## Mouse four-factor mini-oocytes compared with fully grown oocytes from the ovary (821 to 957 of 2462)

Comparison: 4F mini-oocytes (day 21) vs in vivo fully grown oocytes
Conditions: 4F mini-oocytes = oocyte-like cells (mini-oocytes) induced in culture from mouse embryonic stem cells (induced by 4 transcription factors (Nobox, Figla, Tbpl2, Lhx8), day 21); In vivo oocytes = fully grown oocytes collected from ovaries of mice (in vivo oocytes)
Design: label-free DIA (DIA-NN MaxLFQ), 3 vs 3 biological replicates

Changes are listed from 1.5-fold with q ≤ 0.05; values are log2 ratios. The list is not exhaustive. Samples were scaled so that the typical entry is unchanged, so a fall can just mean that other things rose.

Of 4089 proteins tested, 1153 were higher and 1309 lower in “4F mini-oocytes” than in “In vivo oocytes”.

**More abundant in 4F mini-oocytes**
{"gene": "Iqsec1", "description": "IQ motif and SEC7 domain-containing protein 1", "log2 fold change": "+1.7", "same direction in": "3/3", "q": "9e-05"}
{"gene": "Mrpl16", "description": "Large ribosomal subunit protein uL16m", "log2 fold change": "+1.7", "same direction in": "3/3", "q": "4e-05"}
{"gene": "Idh2", "description": "Isocitrate dehydrogenase [NADP], mitochondrial", "log2 fold change": "+1.7", "same direction in": "3/3", "q": 0.003}
{"gene": "Ccdc9", "description": "Coiled-coil domain containing 9", "log2 fold change": "+1.7", "same direction in": "3/3", "q": 0.0009}
{"gene": "Ints2", "description": "Integrator complex subunit 2", "log2 fold change": "+1.7", "same direction in": "3/3", "q": 0.0003}
{"gene": "Ppwd1", "description": "Peptidylprolyl isomerase domain and WD repeat-containing protein 1", "log2 fold change": "+1.7", "same direction in": "3/3", "q": "4e-06"}
{"gene": "Casp9", "description": "Caspase-9", "log2 fold change": "+1.7", "same direction in": "3/3", "q": "2e-05"}
{"gene": "Sf3b2", "description": "Splicing factor 3B subunit 2", "log2 fold change": "+1.7", "same direction in": "3/3", "q": "4e-06"}
{"gene": "Hnrnpd", "description": "Heterogeneous nuclear ribonucleoprotein D0", "log2 fold change": "+1.7", "same direction in": "3/3", "q": "6e-05"}
{"gene": "Rabgap1", "description": "Rab GTPase-activating protein 1", "log2 fold change": "+1.7", "same direction in": "3/3", "q": "1e-05"}
{"gene": "Stat1", "description": "Signal transducer and activator of transcription", "log2 fold change": "+1.7", "same direction in": "3/3", "q": 0.002}
{"gene": "Smad2", "description": "Mothers against decapentaplegic homolog 2", "log2 fold change": "+1.7", "same direction in": "3/3", "q": "6e-06"}
{"gene": "Arxes1/Arxes2", "description": "Adipocyte-related X-chromosome expressed sequence 1", "log2 fold change": "+1.7", "same direction in": "3/3", "q": "8e-05"}
{"gene": "Sf3a3", "description": "Splicing factor 3A subunit 3", "log2 fold change": "+1.7", "same direction in": "3/3", "q": "1e-05"}
{"gene": "Gtpbp6", "description": "Putative GTP-binding protein 6", "log2 fold change": "+1.7", "same direction in": "3/3", "q": "8e-05"}
{"gene": "Ilvbl", "description": "2-hydroxyacyl-CoA lyase 2", "log2 fold change": "+1.7", "same direction in": "3/3", "q": "7e-06"}
{"gene": "Wdr18", "description": "WD repeat-containing protein 18", "log2 fold change": "+1.7", "same direction in": "3/3", "q": "3e-06"}
{"gene": "Rabgef1", "description": "Rab5 GDP/GTP exchange factor", "log2 fold change": "+1.7", "same direction in": "3/3", "q": "2e-05"}
{"gene": "Dkc1", "description": "H/ACA ribonucleoprotein complex subunit DKC1", "log2 fold change": "+1.7", "same direction in": "3/3", "q": "7e-05"}
{"gene": "Slc4a2", "description": "Anion exchange protein 2", "log2 fold change": "+1.7", "same direction in": "3/3", "q": "3e-06"}
{"gene": "Plpbp", "description": "Pyridoxal phosphate homeostasis protein", "log2 fold change": "+1.7", "same direction in": "3/3", "q": 0.0002}
{"gene": "Ubap2l", "description": "Ubiquitin-associated protein 2-like", "log2 fold change": "+1.7", "same direction in": "3/3", "q": "5e-06"}
{"gene": "Comtd1", "description": "Catechol O-methyltransferase domain-containing protein 1", "log2 fold change": "+1.7", "same direction in": "2/2", "q": 0.0004}
{"gene": "Prmt3", "description": "Protein arginine N-methyltransferase 3", "log2 fold change": "+1.7", "same direction in": "3/3", "q": "1e-05"}
{"gene": "Vps36", "description": "Vacuolar protein-sorting-associated protein 36", "log2 fold change": "+1.6", "same direction in": "3/3", "q": "9e-05"}
{"gene": "Srp72", "description": "Signal recognition particle subunit SRP72", "log2 fold change": "+1.6", "same direction in": "3/3", "q": "1e-05"}
{"gene": "Cacybp", "description": "Calcyclin-binding protein", "log2 fold change": "+1.6", "same direction in": "3/3", "q": "6e-06"}
{"gene": "Iars2", "description": "Isoleucine--tRNA ligase, mitochondrial", "log2 fold change": "+1.6", "same direction in": "3/3", "q": "3e-06"}
{"gene": "Pnpla6", "description": "Patatin-like phospholipase domain-containing protein 6", "log2 fold change": "+1.6", "same direction in": "3/3", "q": "2e-05"}
{"gene": "Erlin2", "description": "Erlin-2", "log2 fold change": "+1.6", "same direction in": "3/3", "q": "2e-06"}
{"gene": "Las1l", "description": "Ribosomal biogenesis protein LAS1L", "log2 fold change": "+1.6", "same direction in": "3/3", "q": "1e-05"}
{"gene": "Cyp20a1", "description": "Cytochrome P450 20A1", "log2 fold change": "+1.6", "same direction in": "3/3", "q": "5e-05"}
{"gene": "Acot9", "description": "Acyl-coenzyme A thioesterase 9, mitochondrial", "log2 fold change": "+1.6", "same direction in": "3/3", "q": "4e-06"}
{"gene": "Mpdu1", "description": "Mannose-P-dolichol utilization defect 1 protein", "log2 fold change": "+1.6", "same direction in": "3/3", "q": 0.0004}
{"gene": "Rtn4ip1", "description": "NAD(P)H oxidoreductase RTN4IP1, mitochondrial", "log2 fold change": "+1.6", "same direction in": "3/3", "q": "1e-05"}
{"gene": "Pfas", "description": "Phosphoribosylformylglycinamidine synthase", "log2 fold change": "+1.6", "same direction in": "3/3", "q": "3e-06"}
{"gene": "Tbce", "description": "Tubulin-specific chaperone E", "log2 fold change": "+1.6", "same direction in": "3/3", "q": "7e-06"}
{"gene": "Lap3", "description": "Cytosol aminopeptidase", "log2 fold change": "+1.6", "same direction in": "3/3", "q": "4e-05"}
{"gene": "Kct2", "description": "Keratinocyte-associated transmembrane protein 2", "log2 fold change": "+1.6", "same direction in": "3/3", "q": 0.0003}
{"gene": "Gcn1", "description": "Stalled ribosome sensor GCN1", "log2 fold change": "+1.6", "same direction in": "3/3", "q": "2e-06"}
{"gene": "Sf3a1", "description": "Splicing factor 3A subunit 1", "log2 fold change": "+1.6", "same direction in": "3/3", "q": "7e-06"}
{"gene": "Mdh2", "description": "Malate dehydrogenase, mitochondrial", "log2 fold change": "+1.6", "same direction in": "3/3", "q": "2e-06"}
{"gene": "Atxn2", "description": "Ataxin-2", "log2 fold change": "+1.6", "same direction in": "3/3", "q": 0.01}
{"gene": "Aco2", "description": "Aconitate hydratase, mitochondrial", "log2 fold change": "+1.6", "same direction in": "3/3", "q": 0.0002}
{"gene": "Erh", "description": "Enhancer of rudimentary homolog", "log2 fold change": "+1.6", "same direction in": "3/3", "q": "5e-05"}
{"gene": "Rnpc3", "description": "RNA-binding region-containing protein 3", "log2 fold change": "+1.6", "same direction in": "3/3", "q": 0.001}
{"gene": "Ctbp1", "description": "C-terminal-binding protein 1", "log2 fold change": "+1.6", "same direction in": "3/3", "q": 0.001}
{"gene": "Golga4", "description": "Golgin subfamily A member 4", "log2 fold change": "+1.6", "same direction in": "3/3", "q": "9e-06"}
{"gene": "Rel", "description": "Proto-oncogene c-Rel", "log2 fold change": "+1.6", "same direction in": "3/3", "q": 0.0002}
{"gene": "Vps8", "description": "Vacuolar protein sorting-associated protein 8 homolog", "log2 fold change": "+1.6", "same direction in": "3/3", "q": 0.0002}
{"gene": "Gkap1", "description": "G kinase-anchoring protein 1", "log2 fold change": "+1.6", "same direction in": "3/3", "q": 0.02}
{"gene": "Arfgef3", "description": "Brefeldin A-inhibited guanine nucleotide-exchange protein 3", "log2 fold change": "+1.6", "same direction in": "3/3", "q": "5e-06"}
{"gene": "Srp9", "description": "Signal recognition particle 9 kDa protein", "log2 fold change": "+1.6", "same direction in": "3/3", "q": "5e-05"}
{"gene": "Rnaset2a/Rnaset2b", "description": "Ribonuclease T2-A", "log2 fold change": "+1.6", "same direction in": "3/3", "q": "7e-06"}
{"gene": "Spg21", "description": "Maspardin", "log2 fold change": "+1.6", "same direction in": "3/3", "q": "6e-05"}
{"gene": "Lnpep", "description": "Leucyl-cystinyl aminopeptidase", "log2 fold change": "+1.6", "same direction in": "3/3", "q": "7e-06"}
{"gene": "Impa1", "description": "Inositol-1-monophosphatase", "log2 fold change": "+1.6", "same direction in": "3/3", "q": "2e-05"}
{"gene": "Smu1", "description": "WD40 repeat-containing protein SMU1", "log2 fold change": "+1.6", "same direction in": "3/3", "q": 0.0001}
{"gene": "Paxbp1", "description": "PAX3- and PAX7-binding protein 1", "log2 fold change": "+1.6", "same direction in": "3/3", "q": "3e-05"}
{"gene": "Fhl1", "description": "Four and a half LIM domains protein 1", "log2 fold change": "+1.6", "same direction in": "3/3", "q": 0.0001}
{"gene": "Armc6", "description": "Armadillo repeat-containing protein 6", "log2 fold change": "+1.6", "same direction in": "3/3", "q": "2e-05"}
{"gene": "Htatsf1", "description": "17S U2 SnRNP complex component HTATSF1", "log2 fold change": "+1.6", "same direction in": "3/3", "q": 0.0001}
{"gene": "Flot1", "description": "Flotillin-1", "log2 fold change": "+1.6", "same direction in": "3/3", "q": "5e-06"}
{"gene": "Atxn2l", "description": "Ataxin-2-like protein", "log2 fold change": "+1.6", "same direction in": "3/3", "q": "3e-05"}
{"gene": "Gns", "description": "N-acetylglucosamine-6-sulfatase", "log2 fold change": "+1.6", "same direction in": "3/3", "q": 0.0001}
{"gene": "Lss", "description": "Lanosterol synthase", "log2 fold change": "+1.6", "same direction in": "3/3", "q": 0.0001}
{"gene": "Rnf40", "description": "E3 ubiquitin-protein ligase BRE1B", "log2 fold change": "+1.6", "same direction in": "3/3", "q": "2e-05"}
{"gene": "Mcts1", "description": "Malignant T-cell-amplified sequence 1", "log2 fold change": "+1.6", "same direction in": "3/3", "q": "3e-05"}

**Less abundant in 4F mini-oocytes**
{"gene name": "Pfdn1", "name": "Prefoldin subunit 1", "log2 fold change": -1.8, "same direction in": "3/3", "q": 0.0006}
{"gene name": "Knstrn", "name": "Small kinetochore-associated protein", "log2 fold change": -1.8, "same direction in": "3/3", "q": "2e-06"}
{"gene name": "Psmb4", "name": "Proteasome subunit beta type-4", "log2 fold change": -1.8, "same direction in": "3/3", "q": "4e-05"}
{"gene name": "Snx9", "name": "Sorting nexin-9", "log2 fold change": -1.8, "same direction in": "3/3", "q": "1e-05"}
{"gene name": "Fbxo30", "name": "F-box only protein 30", "log2 fold change": -1.8, "same direction in": "3/3", "q": "9e-06"}
{"gene name": "Cst3", "name": "Cystatin-C", "log2 fold change": -1.8, "same direction in": "3/3", "q": 0.0005}
{"gene name": "Xpo5", "name": "Exportin-5", "log2 fold change": -1.8, "same direction in": "3/3", "q": "1e-05"}
{"gene name": "Nedd1", "name": "Protein NEDD1", "log2 fold change": -1.7, "same direction in": "2/2", "q": 0.0002}
{"gene name": "Trappc3", "name": "Trafficking protein particle complex subunit 3", "log2 fold change": -1.7, "same direction in": "3/3", "q": "1e-05"}
{"gene name": "Hspa1b/Hspa1a", "name": "Heat shock 70 kDa protein 1B", "log2 fold change": -1.7, "same direction in": "3/3", "q": "2e-05"}
{"gene name": "Aass", "name": "Alpha-aminoadipic semialdehyde synthase, mitochondrial", "log2 fold change": -1.7, "same direction in": "3/3", "q": 0.0001}
{"gene name": "Pecr", "name": "Peroxisomal trans-2-enoyl-CoA reductase", "log2 fold change": -1.7, "same direction in": "3/3", "q": 0.0003}
{"gene name": "Brca1", "name": "Breast cancer type 1 susceptibility protein homolog", "log2 fold change": -1.7, "same direction in": "3/3", "q": 0.0006}
{"gene name": "Plxnb2", "name": "Plexin-B2", "log2 fold change": -1.7, "same direction in": "3/3", "q": "6e-06"}
{"gene name": "Bpgm", "name": "Bisphosphoglycerate mutase", "log2 fold change": -1.7, "same direction in": "3/3", "q": "1e-05"}
{"gene name": "Ncapg", "name": "Non-SMC condensin I complex, subunit G", "log2 fold change": -1.7, "same direction in": "3/3", "q": "8e-06"}
{"gene name": "Eif4a1", "name": "Eukaryotic initiation factor 4A-I", "log2 fold change": -1.7, "same direction in": "3/3", "q": "3e-05"}
{"gene name": "Khdc3", "name": "KH domain-containing protein 3", "log2 fold change": -1.7, "same direction in": "3/3", "q": "1e-06"}
{"gene name": "Myh11", "name": "Myosin-11", "log2 fold change": -1.7, "same direction in": "3/3", "q": "2e-05"}
{"gene name": "Slc44a2", "name": "Choline transporter-like protein 2", "log2 fold change": -1.7, "same direction in": "3/3", "q": "5e-05"}
{"gene name": "Gpcpd1", "name": "Glycerophosphocholine phosphodiesterase GPCPD1", "log2 fold change": -1.7, "same direction in": "3/3", "q": "2e-06"}
{"gene name": "Hnrnph3", "name": "Heterogeneous nuclear ribonucleoprotein H3", "log2 fold change": -1.7, "same direction in": "3/3", "q": "8e-05"}
{"gene name": "Eif4e3", "name": "Eukaryotic translation initiation factor 4E type 3", "log2 fold change": -1.7, "same direction in": "3/3", "q": 0.0006}
{"gene name": "Creld2", "name": "Protein disulfide isomerase Creld2", "log2 fold change": -1.7, "same direction in": "3/3", "q": 0.003}
{"gene name": "Coro1c", "name": "Coronin-1C", "log2 fold change": -1.7, "same direction in": "3/3", "q": 0.005}
{"gene name": "Epc1", "name": "Enhancer of polycomb homolog 1", "log2 fold change": -1.7, "same direction in": "2/2", "q": 0.0001}
{"gene name": "Crybg1", "name": "Crystallin beta-gamma domain containing 1", "log2 fold change": -1.7, "same direction in": "3/3", "q": "3e-05"}
{"gene name": "Uqcc2", "name": "Ubiquinol-cytochrome c reductase complex assembly factor 2", "log2 fold change": -1.7, "same direction in": "3/3", "q": 0.0006}
{"gene name": "Ptprg", "name": "Receptor-type tyrosine-protein phosphatase gamma", "log2 fold change": -1.7, "same direction in": "2/2", "q": 0.04}
{"gene name": "Gnpat", "name": "Dihydroxyacetone phosphate acyltransferase", "log2 fold change": -1.7, "same direction in": "3/3", "q": "2e-05"}
{"gene name": "Rad23b", "name": "UV excision repair protein RAD23 homolog B", "log2 fold change": -1.7, "same direction in": "3/3", "q": "3e-05"}
{"gene name": "Cachd1", "name": "VWFA and cache domain-containing protein 1", "log2 fold change": -1.7, "same direction in": "3/3", "q": 0.0002}
{"gene name": "Wdhd1", "name": "WD repeat and HMG-box DNA-binding protein 1", "log2 fold change": -1.7, "same direction in": "3/3", "q": "3e-05"}
{"gene name": "Uhrf1", "name": "E3 ubiquitin-protein ligase UHRF1", "log2 fold change": -1.7, "same direction in": "3/3", "q": "5e-06"}
{"gene name": "Rhot1", "name": "Mitochondrial Rho GTPase 1", "log2 fold change": -1.7, "same direction in": "3/3", "q": "3e-06"}
{"gene name": "Stbd1", "name": "Starch-binding domain-containing protein 1", "log2 fold change": -1.7, "same direction in": "3/3", "q": "2e-05"}
{"gene name": "Adam9", "name": "Disintegrin and metalloproteinase domain-containing protein 9", "log2 fold change": -1.7, "same direction in": "2/2", "q": 0.002}
{"gene name": "Ociad1", "name": "OCIA domain-containing protein 1", "log2 fold change": -1.7, "same direction in": "3/3", "q": "9e-06"}
{"gene name": "Dcakd", "name": "Dephospho-CoA kinase domain-containing protein", "log2 fold change": -1.7, "same direction in": "3/3", "q": "2e-06"}
{"gene name": "Depdc7", "name": "DEP domain-containing protein 7", "log2 fold change": -1.7, "same direction in": "3/3", "q": 0.0004}
{"gene name": "Bap1", "name": "Ubiquitin carboxyl-terminal hydrolase BAP1", "log2 fold change": -1.7, "same direction in": "3/3", "q": "6e-05"}
{"gene name": "Txndc2", "name": "Thioredoxin domain containing 2 (spermatozoa)", "log2 fold change": -1.7, "same direction in": "3/3", "q": 0.0002}
{"gene name": "Pcna", "name": "Proliferating cell nuclear antigen", "log2 fold change": -1.7, "same direction in": "3/3", "q": "6e-06"}
{"gene name": "Pdlim1", "name": "PDZ and LIM domain protein 1", "log2 fold change": -1.7, "same direction in": "3/3", "q": "2e-05"}
{"gene name": "Kpnb1", "name": "Importin subunit beta-1", "log2 fold change": -1.7, "same direction in": "3/3", "q": "2e-05"}
{"gene name": "Ecpas", "name": "Proteasome adapter and scaffold protein ECM29", "log2 fold change": -1.7, "same direction in": "3/3", "q": "2e-06"}
{"gene name": "Calr", "name": "Calreticulin", "log2 fold change": -1.7, "same direction in": "3/3", "q": 0.0002}
{"gene name": "Rictor", "name": "Rapamycin-insensitive companion of mTOR", "log2 fold change": -1.7, "same direction in": "3/3", "q": "7e-06"}
{"gene name": "Ubqln1", "name": "Ubiquilin-1", "log2 fold change": -1.7, "same direction in": "3/3", "q": 0.0004}
{"gene name": "Mtor", "name": "Serine/threonine-protein kinase mTOR", "log2 fold change": -1.7, "same direction in": "3/3", "q": "5e-06"}
{"gene name": "Cyb5r3", "name": "NADH-cytochrome b5 reductase 3", "log2 fold change": -1.7, "same direction in": "3/3", "q": "3e-06"}
{"gene name": "Rpe", "name": "Ribulose-phosphate 3-epimerase", "log2 fold change": -1.7, "same direction in": "3/3", "q": "2e-05"}
{"gene name": "Pcmt1", "name": "Protein-L-isoaspartate(D-aspartate) O-methyltransferase", "log2 fold change": -1.7, "same direction in": "3/3", "q": "2e-05"}
{"gene name": "Piwil1", "name": "Piwi-like protein 1", "log2 fold change": -1.7, "same direction in": "2/2", "q": 0.0005}
{"gene name": "Pik3r4", "name": "Phosphoinositide 3-kinase regulatory subunit 4", "log2 fold change": -1.6, "same direction in": "3/3", "q": "3e-06"}
{"gene name": "Vbp1", "name": "Prefoldin subunit 3", "log2 fold change": -1.6, "same direction in": "3/3", "q": "2e-05"}
{"gene name": "Gprc5c", "name": "G-protein coupled receptor family C group 5 member C", "log2 fold change": -1.6, "same direction in": "3/3", "q": 0.0006}
{"gene name": "Myo18a", "name": "Unconventional myosin-XVIIIa", "log2 fold change": -1.6, "same direction in": "3/3", "q": "8e-06"}
{"gene name": "Gnai2", "name": "Guanine nucleotide-binding protein G(i) subunit alpha-2", "log2 fold change": -1.6, "same direction in": "3/3", "q": "2e-06"}
{"gene name": "Ooep", "name": "Oocyte-expressed protein homolog", "log2 fold change": -1.6, "same direction in": "3/3", "q": "1e-05"}
{"gene name": "Hspe1", "name": "10 kDa heat shock protein, mitochondrial", "log2 fold change": -1.6, "same direction in": "3/3", "q": "2e-05"}
{"gene name": "Relch", "name": "RAB11-binding protein RELCH", "log2 fold change": -1.6, "same direction in": "3/3", "q": "3e-06"}
{"gene name": "Rcan3", "name": "Calcipressin-3", "log2 fold change": -1.6, "same direction in": "3/3", "q": "3e-05"}
{"gene name": "Nudt5", "name": "ADP-sugar pyrophosphatase", "log2 fold change": -1.6, "same direction in": "3/3", "q": "2e-06"}
{"gene name": "G6pdx", "name": "Glucose-6-phosphate 1-dehydrogenase X", "log2 fold change": -1.6, "same direction in": "3/3", "q": "8e-06"}
{"gene name": "Snx16", "name": "Sorting nexin-16", "log2 fold change": -1.6, "same direction in": "3/3", "q": "9e-05"}
{"gene name": "Prkcd", "name": "Protein kinase C delta type", "log2 fold change": -1.6, "same direction in": "3/3", "q": "3e-06"}
{"gene name": "Coro1b", "name": "Coronin-1B", "log2 fold change": -1.6, "same direction in": "3/3", "q": 0.0001}
{"gene name": "Ckb", "name": "Creatine kinase B-type", "log2 fold change": -1.6, "same direction in": "3/3", "q": "1e-05"}